== Epidermal growth factor receptor kinase substrate 8-like protein 1 (Eps8l1), Mus musculus ==

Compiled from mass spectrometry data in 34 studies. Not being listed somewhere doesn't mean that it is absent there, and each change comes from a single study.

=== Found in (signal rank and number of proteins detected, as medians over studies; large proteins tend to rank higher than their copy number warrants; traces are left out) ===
- paw skin — no. 900 of 6900 (2 studies, 820 to 980)
- tear fluid — no. 460 of 1300 (2 studies, 340 to 580)
- saliva — no. 780 of 2700 (1 study)
- alveolar type 2 cells — no. 1100 of 3700 (1 study)
- stomach — no. 2200 of 7700 (3 studies, 1900 to 3600)
- back skin — no. 1700 of 3600 (1 study)
- skin — no. 1700 of 2600 (4 studies, 790 to 2100)
- lung — no. 2700 of 6300 (15 studies, middle half 2100 to 3200)
- forepaw — no. 2100 of 3500 (1 study)
- kidney — no. 3700 of 5900 (4 studies, 3000 to 5400)
- glomeruli — no. 5000 of 9700 (1 study)
- retina — no. 5000 of 7300 (1 study)

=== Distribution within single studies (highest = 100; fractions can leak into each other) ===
- stomach 100, lung 66, kidney 37, large intestine 26
- paw skin 100, dorsal spinal cord 1

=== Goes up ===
- pancreas of mice; cerulein-induced acute pancreatitis vs sham: 2× (n=6)

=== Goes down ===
- forepaws of mice; RDEB vs wild type, 10 weeks old: 2× (n=3)
- cultured mouse keratinocytes co-cultured with dermal fibroblasts; Foxn1 overexpression vs GFP control, both in hypoxia: 1.5×
- tears of adult female mice; corneal abrasion (18 h) vs basal, in Pax6+/+ mice: 1.7× (n=5)
- tears of adult female mice; corneal abrasion (18 h) vs basal, in Pax6+/- mutant mice: 1.7× (n=5)
- tears of adult male mice; corneal abrasion (18 h) vs basal, in Pax6+/- mutant mice: 2× (n=5)

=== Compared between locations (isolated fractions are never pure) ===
- Mus musculus nuclear extract; lung vs liver, ZT7: quantified only in Lung ZT7 (n=3)
- Mus musculus nuclear extract; lung vs liver, ZT10: quantified only in Lung ZT10 (n=3)

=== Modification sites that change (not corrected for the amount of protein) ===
- S544 phosphorylation (Q8R5F8): cultured hippocampal neurons from mouse embryos (DIV21); high KCl (56 mM, 5 min) vs low KCl (5.6 mM, 5 min): 1.7× lower (n=4)
- T238 phosphorylation (Q8R5F8): mouse mammary tumour cells with a conditional p38a (Mapk14) allele, SILAC-labelled cultures, phosphopeptide-enriched; p38a deletion (4-hydroxytamoxifen) vs ethanol vehicle: 2.5× higher (n=7)